# 7-Dehydrodesmosterol

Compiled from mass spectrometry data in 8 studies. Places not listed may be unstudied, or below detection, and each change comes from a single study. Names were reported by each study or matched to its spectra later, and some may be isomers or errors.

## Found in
* feces (Homo sapiens)	3 studies
* feces (microbial community with Homo sapiens)	2 studies
* thyroid (Homo sapiens)	1 study
* blood plasma (Homo sapiens)	1 study
* cerebral cortex (Mus musculus)	1 study
* feces (Mus musculus)	1 study

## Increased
* age 24 months vs birth, in feces of infants and young children: 3.7× (n=40)